== Zinc finger protein 143 (Znf143) in Rattus norvegicus ==

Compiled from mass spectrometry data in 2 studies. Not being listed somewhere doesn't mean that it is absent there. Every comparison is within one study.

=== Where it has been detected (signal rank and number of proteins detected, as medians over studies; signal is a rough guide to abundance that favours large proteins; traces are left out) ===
- frontal cortex — no. 4400 of 6700 (1 study)
- INS-1E cells — no. 6200 of 10000 (1 study)

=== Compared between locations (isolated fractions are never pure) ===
- membrane fraction vs total lysate [Rattus norvegicus INS-1E cells]: 1.7× higher (n=3)